At1g53645 Uncharacterized protein At1g53645 in Arabidopsis thaliana

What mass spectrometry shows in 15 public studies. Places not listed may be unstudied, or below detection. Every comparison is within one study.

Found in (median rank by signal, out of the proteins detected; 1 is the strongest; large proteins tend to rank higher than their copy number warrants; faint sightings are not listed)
- seedling | no. 1800 of 5400 (4 studies, 900 to 4100)
- cell suspension culture | no. 1900 of 4800 (1 study)
- embryo | no. 1300 of 1900 (1 study)
- root | no. 3600 of 7600 (3 studies, 2600 to 3700)

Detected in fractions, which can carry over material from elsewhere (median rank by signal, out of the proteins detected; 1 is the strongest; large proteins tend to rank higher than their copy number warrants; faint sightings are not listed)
- cultured cells, clathrin-coated vesicles | no. 690 of 3400 (1 study)

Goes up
- ciaf1-1 mutant vs wild type Col-0 [leaves of mature rosette of Arabidopsis thaliana]: 1.3x (n=2)
- pNHP1 line vs wild type [leaves of 28-day-old Arabidopsis thaliana plants]: 1.7x (n=3)
- pNHP2 line vs wild type [leaves of 28-day-old Arabidopsis thaliana plants]: 1.8x (n=3)
- nitrogen starvation vs control with nitrogen [Arabidopsis thaliana Col-0 plants]: 1.7x (n=4)
- nitrogen starvation vs control with nitrogen, in atg5 knockout [Arabidopsis thaliana plants]: 2x (n=4)
- nitrogen starvation vs control with nitrogen, in atg7 knockout [Arabidopsis thaliana plants]: 1.7x (n=4)

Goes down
- carbon starvation vs control with carbon, in atg5 knockout [Arabidopsis thaliana plants]: quantified only in atg5 control (n=4)

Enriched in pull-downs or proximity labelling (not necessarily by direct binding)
- mtIF3-HA pull-down vs wild-type control pull-down [anti-HA pull-downs from mitochondria purified from Arabidopsis thaliana]: 20x (n=2)
- mRACE pull-down of MTF-labelled mitochondria vs wild-type negative control, seedlings [mRACE affinity purifications from seedlings of Arabidopsis thaliana]: 11x (n=4)